**Tmem143 Transmembrane protein 143, Mus musculus**

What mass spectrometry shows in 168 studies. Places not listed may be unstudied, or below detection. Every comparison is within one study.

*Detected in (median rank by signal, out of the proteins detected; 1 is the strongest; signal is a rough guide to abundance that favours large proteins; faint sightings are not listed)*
- adipose tissue; #860 of 6500 (1 study)
- brown adipose tissue; #710 of 4300 (11 studies, middle half 510 to 920)
- cardiomyocytes; #470 of 1800 (3 studies, 420 to 800)
- left ventricle; #760 of 4700 (6 studies, 540 to 2300)
- heart; #830 of 3600 (33 studies, middle half 720 to 1200)
- heart infarct border zone; #760 of 2900 (1 study)
- right ventricle; #1000 of 4800 (4 studies, 600 to 1600)
- left atrium; #1300 of 5300 (2 studies, 1100 to 1500)
- right atrium; #1400 of 5500 (2 studies, 1200 to 1600)
- heart left ventricle; #940 of 2200 (5 studies, 540 to 2000)
- quadriceps muscle; #1300 of 4000 (3 studies, 1000 to 1300)
- triceps brachii muscle; #940 of 2000 (1 study)
- tibialis anterior muscle; #960 of 2000 (3 studies, 930 to 1800)
- diaphragm; #1700 of 6100 (1 study)
- gastrocnemius muscle; #1400 of 3400 (5 studies, 1100 to 1900)
- skeletal muscle fibers; #1100 of 1800 (1 study)
- soleus muscle; #1900 of 4900 (4 studies, 1200 to 2700)
- skeletal muscle; #1800 of 3700 (8 studies, middle half 1600 to 2300)
- oocytes; #1900 of 3600 (2 studies, 1600 to 2200)
- subcutaneous adipose tissue; #3100 of 8700 (1 study)
- aortic root; #1700 of 2400 (1 study)
- muscle; #2000 of 3500 (2 studies, 1900 to 2200)
- visceral adipose tissue; #3300 of 8700 (1 study)
- aorta; #2500 of 4800 (1 study)
- epididymal white adipose tissue; #3100 of 6700 (2 studies, 1900 to 4200)
- late 2-cell embryo; #2800 of 5200 (2 studies, 2200 to 3300)
- kidney tubules; #3100 of 6100 (2 studies, 2900 to 3300)
- kidney; #3200 of 6600 (9 studies, middle half 2700 to 4100)
- late 1-cell embryo; #2900 of 5200 (2 studies, 2400 to 3400)
- gastric epithelial cells; #2700 of 4400 (1 study)
- MII oocytes; #3000 of 5200 (2 studies, 2700 to 3300)
- hypothalamus; #3500 of 6300 (1 study)
- cortex; #3600 of 6700 (1 study)
- cerebral cortex; #3700 of 6800 (2 studies, 3000 to 4400)
- dentate gyrus; #3100 of 4700 (1 study)
- thoracic aorta; #4100 of 7900 (1 study)
- liver; #4200 of 8200 (6 studies, 3300 to 5200)
- cerebellum; #3900 of 7000 (2 studies, 3300 to 4600)
- pancreas; #4200 of 7400 (2 studies, 3900 to 4500)
- striatum; #4600 of 8300 (2 studies, 4400 to 4700)
- hippocampus; #4200 of 6800 (7 studies, 2800 to 5600)
- cortical neurons; #4200 of 7000 (2 studies, 3600 to 4900)
- retina; #4500 of 7300 (1 study)
- gonadal adipose tissue; #4300 of 6400 (1 study)
- prefrontal cortex; #4200 of 6200 (1 study)
- subcutaneous white adipose tissue; #4200 of 6100 (3 studies, 3900 to 4300)
- dorsal root ganglion; #4800 of 7900 (3 studies, 3400 to 5100)
- embryonic fibroblasts; #5200 of 8800 (1 study)
- brain; #4800 of 7500 (9 studies, middle half 4300 to 4900)
- spinal cord stem cell cultures; #4800 of 7700 (1 study)
- thalamus; #5200 of 8800 (1 study)
- primary neurons; #5500 of 9200 (1 study)
- gonadal white adipocytes; #5100 of 7600 (1 study)
- microglia; #5100 of 7400 (1 study)
- hepatoma cells; #5700 of 8600 (1 study)
- hippocampal neurons; #5500 of 8000 (1 study)
- kidney glomerulus; #5700 of 8800 (1 study)
- stomach; #5400 of 7700 (1 study)

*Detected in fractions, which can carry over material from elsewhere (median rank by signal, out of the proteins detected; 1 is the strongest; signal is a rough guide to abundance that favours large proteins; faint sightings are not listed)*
- heart, integral membranes; #190 of 1100 (1 study)
- heart, mitochondria; #300 of 1300 (4 studies, 230 to 350)
- brown adipose tissue, mitochondria; #320 of 1300 (4 studies, 230 to 520)
- heart, membranes; #620 of 3800 (2 studies, 450 to 790)
- heart, decellularized extracellular matrix; #590 of 2600 (1 study)

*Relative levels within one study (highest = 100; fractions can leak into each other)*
- kidney 100, brain 59, liver 40
- heart 100, skeletal muscle 49, gonadal adipose tissue 19, subcutaneous white adipose tissue 19, down to brain 16
- dorsal spinal cord 100, dorsal root ganglion 62, sciatic nerve 50, paw skin 28

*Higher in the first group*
- brain of C57BL/6J mice | 4 weeks vs 1 week of age | 3.4× (n=9)
- primary CD4+ T cells from mice transduced with an empty vector | CD3/CD28 activation for 24 h vs non-stimulated, empty vector | 1.7× (n=4)
- primary CD4+ T cells from mice transduced with an empty vector | CD3/CD28 activation for 48 h vs non-stimulated, empty vector | 1.6× (n=4)
- Percoll-purified mitochondria from hearts of mice | Polrmt knockout vs control | 2.1× (n=9)
- kidney of 21-month-old male C57BL/6J mice | young plasma sEV injection vs PBS injection | 1.3× (n=4)
- kidney of C57BL/6J mice | 4 weeks vs 1 week of age | 3.5× (n=10)
- liver of mice | advanced NASH (fibrotic) vs normal | 1.6× (n=8)
- liver of mice | liver-specific Lonp1 knockout vs wild type | 2.7× (n=3)
- mouse MIN6 pancreatic beta-cells | Tmed6 knockdown vs control | 1.6× (n=4)
- oocytes isolated from mouse ovaries | postnatal day 5 vs day 2 | 2.3× (n=6)
- subcutaneous white adipose tissue of male C57BL/6J mice | cold (5 °C) vs thermoneutral (30 °C), 3 weeks | 3.2× (n=5)

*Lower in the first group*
- primary B cells from mouse lymph nodes | activated vs naive | quantified only in Naive (n=3)
- CD19+ B cells sorted from lymph nodes of adult C57BL/6 mice | LPS and IL-4 (24 h) vs naive | 3.7× (n=3)
- B cells purified from lymph nodes of adult C57BL/6 mice | anti-CD40 + IL-4 (40 h) vs naive | 5.2× (n=3)
- B cells purified from lymph nodes of adult C57BL/6 mice | anti-IgM (40 h) vs naive | 2.5× (n=3)
- B cells purified from lymph nodes of adult C57BL/6 mice | anti-IgM + anti-CD40 + IL-4 (40 h) vs naive | 2.2× (n=3)
- B cells purified from lymph nodes of adult C57BL/6 mice | anti-IgM + IL-4 (40 h) vs naive | 9.3× (n=3)
- crude mitochondrial fraction from brown adipose tissue of adult mice | cold (6 °C) for 7 days vs thermoneutrality (30 °C) | 1.8× (n=3)
- EpCAM+ colonic epithelial cells sorted from distal colon of C57BL/6 mice | wild-type C. rodentium-attached cells (6 dpi) vs uninfected | 2.3× (n=3)
- EpCAM+ colonic epithelial cells sorted from distal colon of C57BL/6 mice | CRM12 C. rodentium-attached cells (6 dpi) vs uninfected | 1.8× (n=3)
- hearts of 26-day-old Bud23 fl/fl mice | Bud23 knockout (Mck-Cre) vs Cre-negative littermate control | 2.3× (n=3)
- ultrapure mitochondria isolated from hearts of 17-week-old mice | Ssbp1 knockout vs control | 1.9× (n=5)
- heart tissue of mice | heterozygous Chchd10 mutant knock-in vs wild type | 2.5× (n=4)
- Percoll-purified mitochondria from hearts of mice | Mterf4 knockout vs control | 1.7× (n=4)
- Percoll-purified mitochondria from hearts of mice | Lrpprc knockout vs control | 2× (n=3)
- hearts of mice | AAV wild-type Rbm20 vs PBS, in wild-type mice | 1.7× (n=4)
- hearts of mice | Rbm20-R636Q homozygous (DCM) vs wild type, both given PBS | 1.4× (n=4)
- NP-40 soluble fraction of left ventricles of 14-17 week old mice | Rbm20 P635L knock-in vs wild type | 1.4× (n=6)
- NP-40 soluble fraction of left ventricles of 14-17 week old mice | Rbm20 R636Q knock-in vs wild type | 1.5× (n=6)
- hippocampus of 10-week-old male mice | CMTR1 conditional knockout (Emx1-Cre) vs wild type | 1.5× (n=4)
- intestinal epithelial cells isolated from the colon of mice | wild-type Citrobacter rodentium infection vs uninfected | 1.8× (n=2)
- Lin-negative leukemia stem cells sorted from spleens of leukemic mice | Slc6a6 (TauT) knockout vs wild type | 1.8× (n=5)
- livers of adult female mice after 24 h fasting | hepatocyte Tsc1 knockout vs wild type | 1.4× (n=4)
- livers of adult female mice after 24 h fasting | hepatocyte Tsc1 knockout with RagA GTP vs wild type | 2.3× (n=4)
- right ventricle of mice | Pkp2 conditional knockout vs control | 1.8× (n=5)
- right ventricle of adult mice | chronic hypoxia vs standard chow diet (normoxia) | 1.8× (n=4)
- sorted male germ cells from mouse testis | early diplotene vs late pachytene spermatocytes | quantified only in Late pachytene (n=3)

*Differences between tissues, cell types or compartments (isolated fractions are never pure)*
- Mus musculus | dorsal spinal cord vs dorsal root ganglia | 1.6× higher (n=6)
- Mus musculus mitochondria | heart vs brown adipose tissue | 1.9× lower (n=5)
- Mus musculus | kidney vs brain | 1.7× higher (n=2)
- Mus musculus nuclear extract | kidney vs liver, ZT10 | 3.1× higher (n=3)
- heart tissue of mice | left atrium vs left ventricle | 3.4× higher (n=3)
- Mus musculus | liver vs brain | 1.5× lower (n=2)
- Mus musculus | lung vs kidney | quantified only in kidney (n=3)